Uncharacterized membrane protein At1g16860 (At1g16860), Arabidopsis thaliana

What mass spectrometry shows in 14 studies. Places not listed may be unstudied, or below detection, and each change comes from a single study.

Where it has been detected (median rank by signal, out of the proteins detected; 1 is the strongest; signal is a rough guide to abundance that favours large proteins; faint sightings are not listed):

* seedling — no. 2800 of 4900 (3 studies, 1400 to 3800)
* root — no. 3500 of 5500 (2 studies, 3100 to 3800)
* seed — no. 4600 of 7800 (1 study)
* whole plant — no. 7100 of 10000 (1 study)

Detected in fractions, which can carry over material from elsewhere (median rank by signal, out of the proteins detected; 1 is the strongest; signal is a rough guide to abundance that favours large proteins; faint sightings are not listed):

* root, plasma membrane — no. 840 of 4800 (1 study)
* seed, polysomes — no. 1700 of 6400 (1 study)

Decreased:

* imbibed (48 h) vs after-ripened seeds, monosomal fraction, in seeds of Arabidopsis thaliana accession Cvi-0: 2× (n=3)

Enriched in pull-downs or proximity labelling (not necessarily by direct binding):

* CASP1-TurboID vs cytosolic TurboID, in streptavidin pull-downs from roots of Arabidopsis thaliana seedlings fed biotin: 11× (n=3)
* TurboID-YFP-LTI6b pull-down vs no-bait background control, in Col-0, in streptavidin pull-downs from 5-day-old Arabidopsis thaliana whole seedlings: quantified only in Col-0 LTI6b bait (n=3)
* TurboID-YFP-LTI6b pull-down vs no-bait background control, in cesa3je5, in streptavidin pull-downs from 5-day-old Arabidopsis thaliana whole seedlings: quantified only in je5 LTI6b bait (n=3)
* TurboID-YFP-LTI6b pull-down vs untagged Col-0 background, in streptavidin pull-downs from biotin-treated Col-0 seedlings expressing TurboID-YFP-LTI6b vs streptavidin pull-downs from biotin-treated Col-0 seedlings without TurboID construct: quantified only in LTI6b in Col-0 (n=3)
* TurboID-YFP-LTI6b pull-down vs untagged rhm1-1 background, in streptavidin pull-downs from biotin-treated rhm1-1 mutant seedlings expressing TurboID-YFP-LTI6b vs streptavidin pull-downs from biotin-treated rhm1-1 mutant seedlings without TurboID construct: quantified only in LTI6b in rhm1-1 (n=3)
* TurboID-YFP-REM1.2 vs Col-0 without TurboID, both in control medium, in streptavidin pull-downs of biotinylated proteins from five-day-old Arabidopsis thaliana seedlings: quantified only in REM1.2 control (n=3)
* TurboID-YFP-REM1.2 vs Col-0 without TurboID, both in 0.5 M sorbitol for 15 min, in streptavidin pull-downs of biotinylated proteins from five-day-old Arabidopsis thaliana seedlings: quantified only in REM1.2 sorbitol (n=3)
* TurboID-ROP6 pull-down vs TurboID-YFP alone, both mock-treated, in streptavidin pull-downs from 7-day-old Arabidopsis thaliana seedlings expressing TurboID-Venus-ROP6 vs streptavidin pull-downs from 7-day-old Arabidopsis thaliana seedlings expressing TurboID-YFP: quantified only in ROP6 mock (n=3)
* TurboID-ROP6 pull-down vs TurboID-YFP alone, both IAA-treated, in streptavidin pull-downs from 7-day-old Arabidopsis thaliana seedlings expressing TurboID-Venus-ROP6 vs streptavidin pull-downs from 7-day-old Arabidopsis thaliana seedlings expressing TurboID-YFP: quantified only in ROP6 IAA (n=3)
* NRL5-miniTurbo pull-down vs promoter-only YFP-miniTurbo, both on control plates, in miniTurbo proximity-labelling pull-downs from Arabidopsis thaliana seedlings: 12× (n=6)
* NRL5-miniTurbo pull-down vs promoter-only YFP-miniTurbo, both under low water potential, in miniTurbo proximity-labelling pull-downs from Arabidopsis thaliana seedlings: 9.5× (n=4)
* NRL5 P335L-miniTurbo pull-down vs promoter-only YFP-miniTurbo, both on control plates, in miniTurbo proximity-labelling pull-downs from Arabidopsis thaliana seedlings: 11× (n=6)

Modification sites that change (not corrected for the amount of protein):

* K323 ubiquitination (K-ε-GG) (Q9FZ45): dexamethasone (10 µM, 6 h, VND7 induction) vs mock, in VND7-VP16-GR line, in 10-day-old Arabidopsis thaliana seedlings: 2× higher (n=4)